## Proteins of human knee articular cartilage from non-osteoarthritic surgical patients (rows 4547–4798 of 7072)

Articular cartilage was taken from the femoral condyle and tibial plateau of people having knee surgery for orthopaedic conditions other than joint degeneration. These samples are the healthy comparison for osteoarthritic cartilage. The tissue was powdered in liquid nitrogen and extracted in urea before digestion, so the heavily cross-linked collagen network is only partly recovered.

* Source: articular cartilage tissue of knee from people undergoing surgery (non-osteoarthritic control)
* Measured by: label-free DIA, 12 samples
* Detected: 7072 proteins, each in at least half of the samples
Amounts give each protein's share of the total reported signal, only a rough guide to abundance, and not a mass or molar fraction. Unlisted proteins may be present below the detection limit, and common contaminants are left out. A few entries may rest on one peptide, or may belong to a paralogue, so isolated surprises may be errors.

rank	gene	protein	share (ppm)	detected_in
4547	MYO5A	Unconventional myosin-Va	9	12/12
4548	EEF2K	Eukaryotic elongation factor 2 kinase	9	12/12
4549	VPS33B	Vacuolar protein sorting-associated protein 33B	9	12/12
4550	SNX21	Sorting nexin-21	9	11/12
4551	LIMD1	LIM domain-containing protein 1	9	11/12
4552	SLC2A10	Solute carrier family 2, facilitated glucose transporter member 10	9	11/12
4553	EMC3	ER membrane protein complex subunit 3	9	12/12
4554	PPP1R3G	Protein phosphatase 1 regulatory subunit 3G	9	11/12
4555	GOLPH3L	Golgi phosphoprotein 3-like	9	9/12
4556	ZMIZ1	Zinc finger MIZ domain-containing protein 1	9	9/12
4557	RAB20	Ras-related protein Rab-20	9	9/12
4558	IDI1	Isopentenyl-diphosphate Delta-isomerase 1	9	12/12
4559	KIAA0930	Uncharacterized protein KIAA0930	9	9/12
4560	MIPEP	Mitochondrial intermediate peptidase	9	11/12
4561	DNAJB4	DnaJ homolog subfamily B member 4	9	12/12
4562	FCN2	Ficolin-2	9	11/12
4563	SLC25A16	Solute carrier family 25 member 16	9	8/12
4564	DEPTOR	DEP domain-containing mTOR-interacting protein	8.9	11/12
4565	CDK6	Cyclin-dependent kinase 6	8.9	12/12
4566	GAS7	Growth arrest-specific protein 7	8.9	12/12
4567	GIMAP8	GTPase IMAP family member 8	8.9	12/12
4568	COCH	Cochlin	8.9	7/12
4569	PCID2	PCI domain-containing protein 2	8.9	12/12
4570	RECK	Reversion-inducing cysteine-rich protein with Kazal motifs	8.9	11/12
4571	NARS2	Asparaginyl-tRNA synthetase	8.9	10/12
4572	ADNP	Activity-dependent neuroprotector homeobox protein	8.9	12/12
4573	PLCG2	1-phosphatidylinositol 4,5-bisphosphate phosphodiesterase gamma-2	8.9	12/12
4574	DSG2	Desmoglein-2	8.9	12/12
4575	ARFGAP1	ADP-ribosylation factor GTPase-activating protein 1	8.9	12/12
4576	SEMA3A	Semaphorin-3A	8.9	7/12
4577	CHKB	Choline/ethanolamine kinase	8.9	11/12
4578	ASPA	Aspartoacylase	8.9	12/12
4579	FAM114A2	Protein FAM114A2	8.9	12/12
4580	UNC119B	Protein unc-119 homolog B	8.9	12/12
4581	RTN4IP1	NAD(P)H oxidoreductase RTN4IP1, mitochondrial	8.9	10/12
4582	EHBP1L1	EH domain-binding protein 1-like protein 1	8.8	12/12
4583	CRISPLD2	Cysteine-rich secretory protein LCCL domain-containing 2	8.8	11/12
4584	SNX7	Sorting nexin-7	8.8	11/12
4585	ARHGEF17	Rho guanine nucleotide exchange factor 17	8.8	12/12
4586	PRPF3	U4/U6 small nuclear ribonucleoprotein Prp3	8.8	11/12
4587	COPG2	Coatomer subunit gamma-2	8.8	12/12
4588	MRPS24	Small ribosomal subunit protein uS3m	8.8	6/12
4589	SPG21	Maspardin	8.8	10/12
4590	GALNT16	Polypeptide N-acetylgalactosaminyltransferase 16	8.8	10/12
4591	TLR2	Toll-like receptor 2	8.8	8/12
4592	AHCYL2	Adenosylhomocysteinase 3	8.8	12/12
4593	ALDH3B1	Aldehyde dehydrogenase family 3 member B1	8.8	12/12
4594	ARFGAP3	ADP-ribosylation factor GTPase-activating protein 3	8.8	12/12
4595	WDR35	WD repeat-containing protein 35	8.8	12/12
4596	TRIP4	Activating signal cointegrator 1	8.8	11/12
4597	MAP2K3	Dual specificity mitogen-activated protein kinase kinase 3	8.8	12/12
4598	CDYL	Chromodomain Y-like protein	8.8	9/12
4599	THBD	Thrombomodulin	8.8	7/12
4600	FAT1	Protocadherin Fat 1	8.8	12/12
4601	SEC24A	Protein transport protein Sec24A	8.8	12/12
4602	PALMD	Palmdelphin	8.7	12/12
4603	FOXK1	Forkhead box protein K1	8.7	12/12
4604	ANAPC7	Anaphase-promoting complex subunit 7	8.7	11/12
4605	TLR3	Toll-like receptor 3	8.7	12/12
4606	LHFPL2	LHFPL tetraspan subfamily member 2 protein	8.7	12/12
4607	CCDC50	Coiled-coil domain-containing protein 50	8.7	12/12
4608	ARB2A	Cotranscriptional regulator ARB2A	8.7	12/12
4609	MYO9B	Unconventional myosin-IXb	8.7	12/12
4610	DPCD	Protein DPCD	8.7	10/12
4611	MRPS30	Large ribosomal subunit protein mL65	8.7	10/12
4612	UBAC1	Ubiquitin-associated domain-containing protein 1	8.7	12/12
4613	APLP2	Amyloid beta precursor like protein 2	8.7	11/12
4614	PPM1L	Protein phosphatase 1L	8.7	12/12
4615	C1orf198	Uncharacterized protein C1orf198	8.7	12/12
4616	GOLGA4	Golgin subfamily A member 4	8.7	11/12
4617	YTHDC1	YTH domain-containing protein 1	8.7	9/12
4618	THOC2	THO complex subunit 2	8.7	12/12
4619	CMPK2	UMP-CMP kinase 2, mitochondrial	8.7	12/12
4620	SVIL	Supervillin	8.7	12/12
4621	UPF3B	Regulator of nonsense transcripts 3B	8.7	11/12
4622	QPCTL	Glutaminyl-peptide cyclotransferase-like protein	8.7	12/12
4623	GAK	Cyclin-G-associated kinase	8.7	12/12
4624	PSMG2	Proteasome assembly chaperone 2	8.7	12/12
4625	TERF2IP	Telomeric repeat-binding factor 2-interacting protein 1	8.7	12/12
4626	PLRG1	Pleiotropic regulator 1	8.7	12/12
4627	PPWD1	Peptidylprolyl isomerase domain and WD repeat-containing protein 1	8.6	12/12
4628	ARG1	Arginase-1	8.6	12/12
4629	MRPS35	Small ribosomal subunit protein mS35	8.6	10/12
4630	STARD3NL	STARD3 N-terminal-like protein	8.6	9/12
4631	IFT56	Intraflagellar transport protein 56	8.6	9/12
4632	SETD3	Actin-histidine N-methyltransferase	8.6	12/12
4633	STUB1	E3 ubiquitin-protein ligase CHIP	8.6	12/12
4634	PLCD4	1-phosphatidylinositol 4,5-bisphosphate phosphodiesterase delta-4	8.6	12/12
4635	NAT1	Arylamine N-acetyltransferase 1	8.6	11/12
4636	CCAR1	Cell division cycle and apoptosis regulator protein 1	8.6	11/12
4637	RIC1	Guanine nucleotide exchange factor subunit RIC1	8.6	8/12
4638	MEMO1	Protein MEMO1	8.6	12/12
4639	STK38L	Serine/threonine-protein kinase 38-like	8.6	12/12
4640	TOR2A	Torsin-2A	8.6	12/12
4641	TCOF1	Treacle protein	8.6	11/12
4642	FYCO1	FYVE and coiled-coil domain-containing protein 1	8.6	12/12
4643	CARS2	Probable cysteine--tRNA ligase, mitochondrial	8.6	11/12
4644	PUS1	Pseudouridylate synthase 1 homolog	8.6	12/12
4645	NPR2	Atrial natriuretic peptide receptor 2	8.6	12/12
4646	DNASE1L3	Deoxyribonuclease gamma	8.6	10/12
4647	PLCB3	1-phosphatidylinositol 4,5-bisphosphate phosphodiesterase beta-3	8.6	12/12
4648	PES1	Pescadillo homolog	8.5	10/12
4649	GALNT10	Polypeptide N-acetylgalactosaminyltransferase 10	8.5	12/12
4650	RAB43	Ras-related protein Rab-43	8.5	12/12
4651	PTRH1	Peptidyl-tRNA hydrolase	8.5	6/12
4652	C1GALT1	Glycoprotein-N-acetylgalactosamine 3-beta-galactosyltransferase 1	8.5	8/12
4653	TTC9	Tetratricopeptide repeat protein 9A	8.5	11/12
4654	ABCC3	ATP-binding cassette sub-family C member 3	8.5	7/12
4655	GFOD1	Glucose-fructose oxidoreductase domain-containing protein 1	8.5	10/12
4656	JAK1	Tyrosine-protein kinase JAK1	8.5	12/12
4657	PIK3CA	Phosphatidylinositol 4,5-bisphosphate 3-kinase catalytic subunit alpha isoform	8.5	12/12
4658	WNT11	Protein Wnt-11	8.5	9/12
4659	PELP1	Proline-, glutamic acid- and leucine-rich protein 1	8.5	12/12
4660	HHIPL1	HHIP-like protein 1	8.5	7/12
4661	SNRPF	Small nuclear ribonucleoprotein F	8.5	12/12
4662	SENP3	Sentrin-specific protease 3	8.5	10/12
4663	MTMR10	Myotubularin-related protein 10	8.4	11/12
4664	PSD3	PH and SEC7 domain-containing protein 3	8.4	12/12
4665	TRIM26	Tripartite motif-containing protein 26	8.4	11/12
4666	TBC1D20	TBC1 domain family member 20	8.4	11/12
4667	RIOX1	Ribosomal oxygenase 1	8.4	9/12
4668	GOLGA7	Golgin subfamily A member 7	8.4	12/12
4669	MRPS25	Small ribosomal subunit protein mS25	8.4	9/12
4670	STS	Steryl-sulfatase	8.4	11/12
4671	SLC9B2	Sodium/hydrogen exchanger 9B2	8.4	10/12
4672	AFG2A	ATPase family gene 2 protein homolog A	8.4	11/12
4673	IWS1	Protein IWS1 homolog	8.4	11/12
4674	RASA4	Ras GTPase-activating protein 4	8.4	10/12
4675	CLCC1	Chloride channel CLIC-like protein 1	8.4	12/12
4676	HEATR5A	HEAT repeat-containing protein 5A	8.4	10/12
4677	ASPSCR1	Tether containing UBX domain for GLUT4	8.4	12/12
4678	MX2	Interferon-induced GTP-binding protein Mx2	8.4	12/12
4679	USP15	Ubiquitin carboxyl-terminal hydrolase 15	8.4	12/12
4680	COG8	Conserved oligomeric Golgi complex subunit 8	8.4	12/12
4681	ABCD2	ATP-binding cassette sub-family D member 2	8.4	10/12
4682	HEXD	Hexosaminidase D	8.4	9/12
4683	ITPR1	Inositol 1,4,5-trisphosphate-gated calcium channel ITPR1	8.4	12/12
4684	METTL26	Methyltransferase-like 26	8.4	12/12
4685	DNAJC19	Mitochondrial import inner membrane translocase subunit TIM14	8.3	11/12
4686	PCDH1	Protocadherin-1	8.3	11/12
4687	GATAD2A	Transcriptional repressor p66-alpha	8.3	10/12
4688	TRPS1	Zinc finger transcription factor Trps1	8.3	7/12
4689	TLCD4	TLC domain-containing protein 4	8.3	11/12
4690	SRR	Serine racemase	8.3	12/12
4691	WDR43	WD repeat-containing protein 43	8.3	10/12
4692	TBC1D10A	TBC1 domain family member 10A	8.3	11/12
4693	WASF3	Actin-binding protein WASF3	8.3	6/12
4694	BAK1	Bcl-2 homologous antagonist/killer	8.3	9/12
4695	NCKIPSD	NCK-interacting protein with SH3 domain	8.3	11/12
4696	GALNT7	N-acetylgalactosaminyltransferase 7	8.3	12/12
4697	UEVLD	Ubiquitin-conjugating enzyme E2 variant 3	8.3	12/12
4698	NDRG3	Protein NDRG3	8.3	12/12
4699	EXOSC4	Exosome complex component RRP41	8.3	12/12
4700	FAHD2A	Oxaloacetate tautomerase FAHD2A, mitochondrial	8.3	12/12
4701	NPEPL1	Probable aminopeptidase NPEPL1	8.3	12/12
4702	SUMF1	Formylglycine-generating enzyme	8.3	12/12
4703	ABRAXAS2	BRISC complex subunit Abraxas 2	8.3	12/12
4704	MAPRE3	Microtubule-associated protein RP/EB family member 3	8.3	12/12
4705	NEU1	Sialidase-1	8.3	9/12
4706	TPK1	Thiamine pyrophosphokinase 1	8.3	9/12
4707	NAALAD2	N-acetylated-alpha-linked acidic dipeptidase 2	8.3	12/12
4708	RMND1	Required for meiotic nuclear division protein 1 homolog	8.2	12/12
4709	GK	Glycerol kinase	8.2	11/12
4710	PRPF38A	Pre-mRNA-splicing factor 38A	8.2	11/12
4711	PCNP	PEST proteolytic signal-containing nuclear protein	8.2	12/12
4712	AIG1	Androgen-induced gene 1 protein	8.2	9/12
4713	MAN2A2	Alpha-mannosidase 2x	8.2	12/12
4714	HPS3	BLOC-2 complex member HPS3	8.2	10/12
4715	NKIRAS2	NF-kappa-B inhibitor-interacting Ras-like protein 2	8.2	11/12
4716	CTDNEP1	CTD nuclear envelope phosphatase 1	8.2	6/12
4717	RHOT2	Mitochondrial Rho GTPase 2	8.2	12/12
4718	LUC7L3	Luc7-like protein 3	8.2	12/12
4719	GIT1	ARF GTPase-activating protein GIT1	8.2	11/12
4720	ASH2L	Set1/Ash2 histone methyltransferase complex subunit ASH2	8.2	12/12
4721	GPT	Alanine aminotransferase 1	8.2	12/12
4722	LDHD	Probable D-lactate dehydrogenase, mitochondrial	8.2	11/12
4723	ABCA6	ATP-binding cassette sub-family A member 6	8.2	12/12
4724	MYBBP1A	Myb-binding protein 1A	8.2	12/12
4725	CDK5	Cyclin-dependent kinase 5	8.2	12/12
4726	MRPS34	Small ribosomal subunit protein mS34	8.2	12/12
4727	SLC25A46	Mitochondrial outer membrane protein SLC25A46	8.2	11/12
4728	TTC39C	Tetratricopeptide repeat protein 39C	8.2	11/12
4729	MAN1A2	Mannosyl-oligosaccharide 1,2-alpha-mannosidase IB	8.2	12/12
4730	CDK2	Cyclin-dependent kinase 2	8.2	11/12
4731	PHKB	Phosphorylase b kinase regulatory subunit beta	8.2	11/12
4732	TRMT11	tRNA (guanine(10)-N(2))-methyltransferase TRMT11	8.2	11/12
4733	AASDHPPT	L-aminoadipate-semialdehyde dehydrogenase-phosphopantetheinyl transferase	8.2	12/12
4734	EHBP1	EH domain-binding protein 1	8.2	12/12
4735	LFNG	Beta-1,3-N-acetylglucosaminyltransferase lunatic fringe	8.2	12/12
4736	CPNE8	Copine-8	8.2	12/12
4737	NEMF	Ribosome quality control complex subunit NEMF	8.2	12/12
4738	ABCD1	ATP-binding cassette sub-family D member 1	8.2	12/12
4739	ELMO2	Engulfment and cell motility protein 2	8.2	12/12
4740	MRPL14	Large ribosomal subunit protein uL14m	8.2	12/12
4741	CHPF	Chondroitin sulfate synthase 2	8.2	12/12
4742	CDKN1B	Cyclin-dependent kinase inhibitor 1B	8.1	11/12
4743	EARS2	Nondiscriminating glutamyl-tRNA synthetase EARS2, mitochondrial	8.1	11/12
4744	EDEM3	ER degradation-enhancing alpha-mannosidase-like protein 3	8.1	11/12
4745	MLYCD	Malonyl-CoA decarboxylase, mitochondrial	8.1	11/12
4746	PSAT1	Phosphoserine aminotransferase	8.1	12/12
4747	TMEM120A	Transmembrane protein 120A	8.1	8/12
4748	TRIM5	Tripartite motif-containing protein 5	8.1	11/12
4749	SIPA1	Signal-induced proliferation-associated protein 1	8.1	12/12
4750	EPX	Eosinophil peroxidase	8.1	11/12
4751	WASHC2A	WASH complex subunit 2A	8.1	12/12
4752	KCTD5	BTB/POZ domain-containing protein KCTD5	8.1	6/12
4753	MRPL9	Large ribosomal subunit protein bL9m	8.1	10/12
4754	GOLGA2	Golgin subfamily A member 2	8.1	12/12
4755	NUDT16	U8 snoRNA-decapping enzyme	8.1	12/12
4756	PKD2	Polycystin-2	8.1	11/12
4757	ZPR1	Zinc finger protein ZPR1	8.1	12/12
4758	PRKD2	Serine/threonine-protein kinase D2	8.1	12/12
4759	STEAP2	Metalloreductase STEAP2	8.1	12/12
4760	CYP4X1	Cytochrome P450 4X1	8.1	12/12
4761	TIMM13	Mitochondrial import inner membrane translocase subunit Tim13	8.1	10/12
4762	CALCOCO1	Calcium-binding and coiled-coil domain-containing protein 1	8.1	8/12
4763	ARIH2	E3 ubiquitin-protein ligase ARIH2	8.1	12/12
4764	METAP1	Methionine aminopeptidase 1	8.1	11/12
4765	HS3ST1	Heparan sulfate glucosamine 3-O-sulfotransferase 1	8.1	9/12
4766	TIMM21	Mitochondrial import inner membrane translocase subunit Tim21	8.1	11/12
4767	TBC1D22A	TBC1 domain family member 22A	8	12/12
4768	ACIN1	Apoptotic chromatin condensation inducer in the nucleus	8	12/12
4769	CNOT9	CCR4-NOT transcription complex subunit 9	8	12/12
4770	TMEM50A	Transmembrane protein 50A	8	6/12
4771	CCDC9	Coiled-coil domain-containing protein 9	8	11/12
4772	KAT8	Histone acetyltransferase KAT8	8	9/12
4773	SF3A2	Splicing factor 3A subunit 2	8	12/12
4774	MRPL24	Large ribosomal subunit protein uL24m	8	12/12
4775	MINK1	Misshapen-like kinase 1	8	10/12
4776	RABEP2	Rab GTPase-binding effector protein 2	8	11/12
4777	ARSD	Arylsulfatase D	8	11/12
4778	DDHD2	Triacylglycerol hydrolase DDHD2	8	12/12
4779	SHOC2	Leucine-rich repeat protein SHOC-2	8	12/12
4780	LY75	Lymphocyte antigen 75	8	11/12
4781	MTA1	Metastasis-associated protein MTA1	8	11/12
4782	CHORDC1	Cysteine and histidine-rich domain-containing protein 1	8	12/12
4783	ITGA4	Integrin alpha-4	8	10/12
4784	OXR1	Oxidation resistance protein 1	8	12/12
4785	ADGRL2	Adhesion G protein-coupled receptor L2	7.9	12/12
4786	SORL1	Sortilin-related receptor	7.9	12/12
4787	RHOT1	Mitochondrial Rho GTPase 1	7.9	12/12
4788	IL6ST	Interleukin-6 receptor subunit beta	7.9	12/12
4789	PREPL	Prolyl endopeptidase-like	7.9	12/12
4790	ADAP2	Arf-GAP with dual PH domain-containing protein 2	7.9	11/12
4791	SRRM2	Serine/arginine repetitive matrix protein 2	7.9	12/12
4792	TARS3	Threonine--tRNA ligase 2, cytoplasmic	7.9	10/12
4793	BIN2	Bridging integrator 2	7.9	12/12
4794	PHKG1	Phosphorylase b kinase gamma catalytic chain, skeletal muscle/heart isoform	7.9	10/12
4795	LAMA3	Laminin subunit alpha-3	7.9	10/12
4796	FNBP4	Formin-binding protein 4	7.9	10/12
4797	CYB5R2	NADH-cytochrome b5 reductase 2	7.9	12/12
4798	TRAFD1	TRAF-type zinc finger domain-containing protein 1	7.9	7/12